**Sus scrofa Stress-70 protein, mitochondrial (HSPA9)**

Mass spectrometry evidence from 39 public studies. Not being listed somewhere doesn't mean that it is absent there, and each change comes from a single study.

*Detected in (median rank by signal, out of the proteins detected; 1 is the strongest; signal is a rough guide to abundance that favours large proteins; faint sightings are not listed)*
• anterior pituitary cells [no. 16 of 6400 (1 study)]
• IPEC-J2 cells [no. 14 of 2000 (1 study)]
• IPEC-J2 cells (Sus scrofa with Salmonella enterica) [no. 16 of 2100 (1 study)]
• granulosa cells [no. 24 of 3700 (2 studies, 17 to 30)]
• left ventricle [no. 46 of 5000 (1 study)]
• right atrium [no. 52 of 5200 (1 study)]
• right ventricle [no. 54 of 5000 (1 study)]
• left atrium [no. 55 of 5200 (1 study)]
• oocytes [no. 32 of 1700 (1 study)]
• endometrium [no. 69 of 5100 (1 study)]
• bladder urothelium [no. 22 of 490 (1 study)]
• pancreatic ductal organoids [no. 95 of 8300 (1 study)]
• kidney [no. 72 of 3300 (1 study)]
• cecum [no. 84 of 3500 (1 study)]
• peripheral blood mononuclear cells [no. 94 of 2800 (1 study)]
• jejunum [no. 110 of 3500 (1 study)]
• cerebral cortex [no. 130 of 4600 (1 study)]
• distal colon [no. 120 of 3200 (1 study)]
• ileum [no. 130 of 3300 (1 study)]
• liver [no. 140 of 3700 (2 studies, 97 to 180)]
• heart [no. 90 of 1400 (1 study)]
• heart [no. 130 of 2400 (1 study)]
• longissimus dorsi muscle [no. 200 of 5100 (1 study)]
• stomach fundus [no. 140 of 2400 (1 study)]
• caudate nucleus [no. 210 of 5100 (1 study)]
• proximal colon [no. 180 of 3500 (1 study)]
• pancreas [no. 260 of 6500 (2 studies)]
• artery [no. 150 of 2100 (1 study)]
• jejunum (Sus scrofa domesticus with Porcine epidemic diarrhea virus) [no. 120 of 1300 (1 study)]
• duodenum [no. 210 of 3500 (1 study)]
• heart left ventricle [no. 180 of 2400 (2 studies, 150 to 200)]
• stomach pylorus [no. 210 of 3000 (1 study)]
• jejunum [no. 140 of 1300 (1 study)]
• pituitary gland [no. 350 of 6400 (1 study)]
• fermented sausage (Sus scrofa with Lactococcus lactis) [no. 200 of 1900 (1 study)]
• glomerulus [no. 180 of 1400 (1 study)]
• sperm [no. 200 of 1500 (2 studies, 67 to 340)]
• airway leukocytes [no. 280 of 2400 (1 study)]
• skeletal muscle [no. 270 of 1900 (2 studies, 220 to 320)]
• sperm [no. 250 of 1700 (1 study)]
• vocal fold [no. 250 of 1600 (1 study)]
• lung [no. 450 of 4200 (2 studies, 340 to 560)]
• breast [no. 350 of 2200 (1 study)]
• lung lower lobe [no. 430 of 3200 (1 study)]
• lung upper lobe [no. 420 of 2900 (1 study)]
• lung [no. 550 of 4600 (1 study)]
• skeletal muscle [no. 280 of 780 (1 study)]
• small intestine submucosa [no. 390 of 1300 (1 study)]

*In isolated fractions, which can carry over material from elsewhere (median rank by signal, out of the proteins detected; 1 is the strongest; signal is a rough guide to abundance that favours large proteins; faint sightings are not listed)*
• artery, decellularized extracellular matrix [no. 90 of 2400 (1 study)]
• liver, microsomes [no. 190 of 1600 (1 study)]
• liver, cytosol [no. 190 of 1300 (1 study)]
• kidney, cytosol [no. 240 of 1600 (1 study)]
• liver, microsomes [no. 300 of 1800 (1 study)]

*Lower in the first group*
• 6 months vs 0 months old, large-body Lijiang pigs — longissimus dorsi muscle of large-body Lijiang pigs — 1.6x (n=3)